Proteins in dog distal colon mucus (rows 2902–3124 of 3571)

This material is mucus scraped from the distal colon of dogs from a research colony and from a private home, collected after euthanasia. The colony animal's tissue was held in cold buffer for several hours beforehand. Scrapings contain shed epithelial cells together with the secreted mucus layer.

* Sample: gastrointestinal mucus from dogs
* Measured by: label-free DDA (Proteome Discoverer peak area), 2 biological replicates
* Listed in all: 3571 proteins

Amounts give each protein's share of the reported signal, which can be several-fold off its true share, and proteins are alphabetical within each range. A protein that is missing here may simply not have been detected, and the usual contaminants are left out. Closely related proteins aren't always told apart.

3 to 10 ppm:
A0A5F4CRY8 (Myotubularin phosphatase domain-containing protein); A0A5F4CTQ4 (Uncharacterized protein); A0A5F4DGU4 (Uncharacterized protein); AARSD1 (Uncharacterized protein) [E2RJ94]; AASDHPPT (Aminoadipate-semialdehyde dehydrogenase-phosphopantetheinyl transferase) [F1PHM4]; ACAP2 (ArfGAP with coiled-coil, ankyrin repeat and PH domains 2) [F1PAC1]; AGO1 (Argonaute RISC component 1) [A0A5F4BYT7]; AMBP (Alpha-1-microglobulin/bikunin precursor) [J9NUI6]; ANKMY2 (Ankyrin repeat and MYND domain containing 2) [E2QXS6]; ANXA1 (Annexin) [F1P6B7]; AP4E1 (Adaptor related protein complex 4 subunit epsilon 1) [E2RJS0]; APLP2 (Amyloid beta precursor like protein 2) [A0A5F4CTC4]; ARAF (A-Raf proto-oncogene, serine/threonine kinase) [E2RL20]; ARFIP2 (ADP ribosylation factor interacting protein 2) [A0A5F4D566]; ARHGAP35 (Rho GTPase-activating protein 35) [A0A5F4C0Z2]; ARID1A (AT-rich interaction domain 1A) [A0A5F4DAA0]; ARIH1 (RBR-type E3 ubiquitin transferase) [J9NWH8]; ASH2L (ASH2 like, histone lysine methyltransferase complex subunit) [A0A5F4CEF4]; ATXN10 (Ataxin 10) [A0A5F4CEL7].
B4GALT4 (Beta-1,4-galactosyltransferase 4) [F1PX99]; BAG5 (BCL2 associated athanogene 5) [E2RAG6]; BAIAP2L2 (BAI1 associated protein 2 like 2) [E2RPF5]; BCL7C (BAF chromatin remodeling complex subunit BCL7C) [E2R1G1]; BET1L (Bet1 golgi vesicular membrane trafficking protein like) [E2QW29]; BIN1 (Bridging integrator 1) [A0A5F4CD43]; BOLA1 (BolA family member 1) [A0A5F4CNP0]; BRD4 (Bromodomain containing 4) [J9PBL2]; BTD (Biotinidase) [J9PB14]; C1GALT1C1 (C1GALT1 specific chaperone 1) [E2RMM2]; CARD6 (Caspase recruitment domain family member 6) [E2QX66]; CCDC93 (Coiled-coil domain containing 93) [F1P7Z8]; CDC42BPB (CDC42 binding protein kinase beta) [E2RPP4]; CDK9 (Cyclin dependent kinase 9) [J9NWT0]; CDKN2AIP (CDKN2A interacting protein) [F1PWX8]; CELF1 (CUGBP Elav-like family member 1) [A0A5F4CR24]; CHID1 (Chitinase domain containing 1) [A0A5F4BSN6]; CHST4 (Sulfotransferase) [F1PIE6]; CLASP2 (Cytoplasmic linker associated protein 2) [A0A5F4C7K7].
CNOT9 (CCR4-NOT transcription complex subunit 9) [E2RJY4]; COG8 (Uncharacterized protein) [A0A5F4C9A1]; COMMD4 (COMM domain containing 4) [A0A5F4CAH9]; CPSF7 (Cleavage and polyadenylation specific factor 7) [E2R0Y4]; CUX1 (Homeobox protein cut-like 1) [J9P125]; CWC22 (CWC22 spliceosome associated protein homolog) [E2RIF6]; CYP27A1 (Cytochrome P450 family 27 subfamily A member 1) [F1PKT8]; CYP4F22 (Cytochrome P450 family 4 subfamily F member 22) [E2R7U3]; DAO (D-amino acid oxidase) [F1Q3Q2]; DHRS7B (Dehydrogenase/reductase 7B) [F1PLI4]; DLG3 (Discs large MAGUK scaffold protein 3) [A0A5F4CV43]; DLGAP4 (DLG associated protein 4) [A0A5F4CPK0]; DNAJC10 (DnaJ heat shock protein family (Hsp40) member C10) [A0A5F4DF23]; DOCK6 (Dedicator of cytokinesis 6) [A0A5F4C331]; DOP1B (DOP1 leucine zipper like protein B) [A0A5F4BQ37]; DPF2 (Double PHD fingers 2) [E2R3L8]; DQX1 (DEAQ-box RNA dependent ATPase 1) [E2QXW1]; DRG2 (Developmentally regulated GTP binding protein 2) [A0A5F4CNK3]; E2RCV8 (Uncharacterized protein).
EEF1E1 (GST C-terminal domain-containing protein) [A0A5F4BQ04]; EIF2B4 (Eukaryotic translation initiation factor 2B subunit delta) [F1PAD0]; ENOPH1 (Enolase-phosphatase E1) [A0A5F4CR57]; EPB41L1 (Erythrocyte membrane protein band 4.1 like 1) [A0A5F4C977]; ERBB3 (Erb-b2 receptor tyrosine kinase 3) [F1PVC5]; FAM91A1 (Family with sequence similarity 91 member A1) [E2RRN2]; FBXO6 (F-box protein 6) [A0A5F4CWS0]; FERMT2 (Fermitin family member 2) [F1PFB4]; FLOT1 (Flotillin) [E2QSE3]; FNDC3A (Fibronectin type III domain containing 3A) [F1PSI4]; FUBP3 (Far upstream element binding protein 3) [F1PEW1]; GADD45GIP1 (GADD45G interacting protein 1) [E2QUD5]; GALNT3 (Polypeptide N-acetylgalactosaminyltransferase) [E2QY58]; GCNT2 (Glucosaminyl (N-acetyl) transferase 2 (I blood group)) [A0A5F4CRS8]; GDPD1 (Glycerophosphodiester phosphodiesterase domain containing 1) [E2RJA5]; GGA3 (Golgi associated, gamma adaptin ear containing, ARF binding protein 3) [E2RGI6]; GLB1 (Beta-galactosidase) [A0A5F4DCV1]; GPCPD1 (Glycerophosphocholine phosphodiesterase 1) [A0A5F4DIL4]; GPS1 (G protein pathway suppressor 1) [F1P996].
GRAMD4 (GRAM domain containing 4) [J9P5R6]; GSK3A (Protein kinase domain-containing protein) [A0A5F4CTJ0]; GTF2B (General transcription factor IIB) [E2RPG1]; GYS1 (Glycogen [starch] synthase) [A0A5F4CKE4]; HEATR5A (HEAT repeat containing 5A) [A0A5F4BPI4]; HNF4G (Hepatocyte nuclear factor 4 gamma) [E2R9K8]; HNRNPLL (Heterogeneous nuclear ribonucleoprotein L like) [A0A5F4CEQ0]; HSPA4L (Heat shock protein family A (Hsp70) member 4 like) [E2RRM6]; IGF1R (Tyrosine-protein kinase receptor) [F1PXU6]; IK (IK cytokine) [F1PL89]; IMPDH2 (Inosine-5'-monophosphate dehydrogenase) [F6UXI8]; IPO7 (Importin 7) [F6X4J2]; KCTD12 (Potassium channel tetramerization domain containing 12) [E2RJY0]; MAGI1 (Membrane associated guanylate kinase, WW and PDZ domain containing 1) [A0A5F4DMK7]; MAP4K4 (Mitogen-activated protein kinase kinase kinase kinase 4) [A0A5F4CTN7]; MARCKS (Myristoylated alanine rich protein kinase C substrate) [A0A5F4DDG2]; MAST4 (Microtubule associated serine/threonine kinase family member 4) [A0A5F4CHV7]; MCM3 (DNA helicase) [A0A5F4CXK6]; MCM4 (DNA helicase) [A0A5F4DE45].
MGAT4A (Alpha-1,3-mannosyl-glycoprotein 4-beta-N-acetylglucosaminyltransferase A) [E2RNP8]; MICAL2 (Microtubule associated monooxygenase, calponin and LIM domain containing 2) [A0A5F4CMW6]; MROH1 (Maestro heat like repeat family member 1) [A0A5F4D036]; MRPL13 (Mitochondrial ribosomal protein L13) [E2RT81]; MRPL19 (Mitochondrial ribosomal protein L19) [E2R077]; MRPL3 (Mitochondrial ribosomal protein L3) [A0A5F4C5G4]; MRPL4 (Mitochondrial ribosomal protein L4) [A0A5F4D4A2]; MRPS35 (Mitochondrial ribosomal protein S35) [E2R2D2]; MST1R (Macrophage stimulating 1 receptor) [A0A5F4DBH5]; MTA1 (Metastasis associated 1) [A0A5F4C275]; MTREX (Mtr4 exosome RNA helicase) [E2RCI5]; NAA10 (N(alpha)-acetyltransferase 10, NatA catalytic subunit) [F1Q0H1]; NAA50 (N(alpha)-acetyltransferase 50, NatE catalytic subunit) [F1PPR1]; NBAS (Neuroblastoma amplified sequence) [A0A5F4C0Y4]; NDOR1 (NADPH-dependent diflavin oxidoreductase 1) [A0A5F4DGA4]; NECAP1 (NECAP endocytosis associated 1) [J9P0J8]; NGLY1 (N-glycanase 1) [F1PRF1]; NIPBL (Nipped-B protein) [J9NZL2]; NMRAL1 (NmrA like redox sensor 1) [E2R512].
NOD1 (Nucleotide binding oligomerization domain containing 1) [A0A5F4DAE2]; NRDC (Nardilysin convertase) [A0A5F4CD56]; NSDHL (NAD(P) dependent steroid dehydrogenase-like) [F6XJP3]; NT5C (5', 3'-nucleotidase, cytosolic) [F1Q4B4]; NTPCR (Uncharacterized protein) [A0A5F4CXF2]; NUDT16 (Nudix hydrolase 16) [F1Q0M6]; OSBPL11 (Oxysterol-binding protein) [A0A5F4CWM1]; OSGEP (Probable tRNA N6-adenosine threonylcarbamoyltransferase) [J9P2K2]; PAF1 (PAF1 homolog, Paf1/RNA polymerase II complex component) [E2RFT3]; PARP1 [J9NXE3]; PDZD3 (PDZ domain containing 3) [E2RAY4]; PEX1 (Peroxisomal biogenesis factor 1) [A0A5F4DCF3]; PGAM5 (PGAM family member 5, mitochondrial serine/threonine protein phosphatase) [E2R7R9]; PI4KA (Phosphatidylinositol 4-kinase alpha) [F1PMC5]; PIP4K2B (Phosphatidylinositol-5-phosphate 4-kinase type 2 beta) [F1PGQ7]; POLR2H (RNA polymerase II subunit H) [A0A5F4DHW0]; PORCN (Porcupine O-acyltransferase) [A0A5F4DGA7]; PROS1 (Protein S) [F1PSS8]; PRPF31 (Nop domain-containing protein) [F1PKI0].
PRPSAP1 (Phosphoribosyl pyrophosphate synthetase associated protein 1) [A0A5F4BVB1]; PRUNE1 (Prune exopolyphosphatase 1) [A0A5F4D9X3]; PTPN23 (Protein tyrosine phosphatase non-receptor type 23) [J9P9Q0]; PTPRC (Protein tyrosine phosphatase receptor type C) [A0A5F4D2P3]; RAF1 (Raf-1 proto-oncogene, serine/threonine kinase) [J9P4L9]; RANBP3 (RAN binding protein 3) [A0A5F4C8Z8]; RBCK1 (RANBP2-type and C3HC4-type zinc finger containing 1) [A0A5F4D6L2]; RBM10 (RNA binding motif protein 10) [J9P453]; RCN1 (Reticulocalbin 1) [F1PWX2]; RELA (RELA proto-oncogene, NF-kB subunit) [A0A5F4DD84]; RELCH (RAB11 binding and LisH domain, coiled-coil and HEAT repeat containing) [A0A5F4CNP9]; RGR (Retinal G protein coupled receptor) [J9JH94]; RPL28 (Ribosomal protein L28) [E2R0A6]; RRAGB (Ras-related GTP-binding protein) [A0A5F4CI59]; SAAL1 (Serum amyloid A like 1) [A0A5F4CE71]; SCARB1 (Scavenger receptor class B member 1) [A0A5F4BSP3]; SCYL2 (SCY1 like pseudokinase 2) [E2RHE6]; SEC16A (Protein transport protein sec16) [E2R5K7]; SERPINA4 (Serpin family A member 4) [F1PHN8].
SF1 (Splicing factor 1) [E2RRT4]; SGK2 (Non-specific serine/threonine protein kinase) [A0A5F4CZQ4]; SH3GL1 (SH3 domain containing GRB2 like 1, endophilin A2) [A0A5F4DJU0]; SLC1A1 (Amino acid transporter) [A0A5F4CVS3]; SLC25A40 (Solute carrier family 25 member 40) [A0A5F4CE35]; SLC4A1 (Anion exchange protein) [Q2Z1P8]; SLMAP (Sarcolemma associated protein) [A0A5F4BPT7]; SMAP2 (Small ArfGAP2) [F1PYA8]; SMARCA2 (SWI/SNF related, matrix associated, actin dependent regulator of chromatin, subfamily a, member 2) [A0A5F4DA33]; SMNDC1 (Survival motor neuron domain containing 1) [E2QYH2]; SMPD3 (Sphingomyelin phosphodiesterase 3) [E2RLN7]; SPPL2A (Signal peptide peptidase like 2A) [A0A5F4DAT6]; STAG2 (Stromal antigen 2) [A0A5F4DCL4]; STAM (Signal transducing adaptor molecule) [E2RN50]; STRBP (Spermatid perinuclear RNA binding protein) [A0A5F4CBN2]; SUPT6H (Transcription elongation factor spt6) [A0A5F4C6Y3]; SVIL (Supervillin) [A0A5F4C467]; SYMPK (Symplekin) [F1PSM3]; SYVN1 (Synoviolin 1) [A0A5F4DGQ1].
TBC1D2 (TBC1 domain family member 2) [F6Y8N2]; TBC1D22A (TBC1 domain family member 22A) [A0A5F4D082]; TBL2 (Transducin beta like 2) [E2RP67]; TCERG1 (Transcription elongation regulator 1) [A0A5F4CTW5]; TEP1 (Telomerase associated protein 1) [A0A5F4C711]; TFCP2 (Transcription factor CP2) [A0A5F4CIR8]; THUMPD1 (THUMP domain containing 1) [E2RBF4]; TMEM115 (Transmembrane protein 115) [E2QWQ9]; TMEM181 (Transmembrane protein 181) [J9P523]; TMEM65 (Transmembrane protein 65) [E2RHW4]; TNKS1BP1 (Tankyrase 1 binding protein 1) [E2R6L1]; TRAM1 (Translocating chain-associated membrane protein 1) [F1PX23]; TRAPPC9 (Trafficking protein particle complex 9) [E2RLE0]; UBTF (Upstream binding transcription factor) [A0A5F4BUV2]; USP39 (Ubiquitin specific peptidase 39) [E2QZF6]; USP9X (UCH domain-containing protein) [J9NUN1]; VAMP7 (Vesicle associated membrane protein 7) [A0A5F4D6P2]; VPS16 (VPS16 core subunit of CORVET and HOPS complexes) [A0A5F4C3B5]; WASHC2C (CAP-ZIP_m domain-containing protein) [A0A5F4D5R5].
WASHC5 (WASH complex subunit 5) [A0A5F4CE77]; YME1L1 (YME1 like 1 ATPase) [A0A5F4CTC9]; ZNF22 (Zinc finger protein 22) [J9PAR0]; ZNF384 (Zinc finger protein 384) [A0A5F4C3K0].

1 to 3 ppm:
A0A5F4CBH6 (Ig-like domain-containing protein); ARMH3 (Armadillo like helical domain containing 3) [A0A5F4CDM9]; AVL9 (AVL9 cell migration associated) [F1Q1F8]; BNIP5 (BCL2 interacting protein 5) [F1PKY1]; CARHSP1 (Calcium regulated heat stable protein 1) [E2R913]; CC2D1B (Coiled-coil and C2 domain containing 1B) [F1PEX0]; COBLL1 (Cordon-bleu WH2 repeat protein like 1) [F1PS60]; CPSF3 (Cleavage and polyadenylation specific factor 3) [A0A5F4D5N2]; EXOSC10 (Exosome component 10) [A0A5F4C722]; F1PFB6 (Rap-GAP domain-containing protein); FAM20B (FAM20B glycosaminoglycan xylosylkinase) [A0A5F4BRV9]; FRK (Tyrosine-protein kinase) [F1PR52]; GLA (Alpha-galactosidase) [F1PGD0]; GPR107 (G protein-coupled receptor 107) [A0A5F4D9M1]; GRIPAP1 (GRIP1 associated protein 1) [A0A5F4CUI5]; GTF2E1 (General transcription factor IIE subunit 1) [E2R3P2]; GTF2F1 (Transcription initiation factor IIF subunit alpha) [F1PUL5]; HBS1L (HBS1 like translational GTPase) [A0A5F4C3E5]; MAN1A1 (alpha-1,2-Mannosidase) [A0A5F4CPG9].
OSBPL10 (Oxysterol-binding protein) [A0A5F4DBJ3]; PDE9A (Phosphodiesterase) [J9P229]; RABL6 (RAB, member RAS oncogene family like 6) [E2R1K2]; RTTN (Rotatin) [A0A5F4DKG2]; SCRIB (Scribble planar cell polarity protein) [A0A5F4CQ21]; SEC24B (SEC24 homolog B, COPII coat complex component) [A0A5F4CXF4]; SLC12A6 (Solute carrier family 12 member 6) [A0A5F4DF30]; TRAPPC8 (Trafficking protein particle complex 8) [E2RL32]; U2SURP (U2 snRNP associated SURP domain containing) [E2R1V3]; ZDHHC13 (Palmitoyltransferase) [J9P5M3].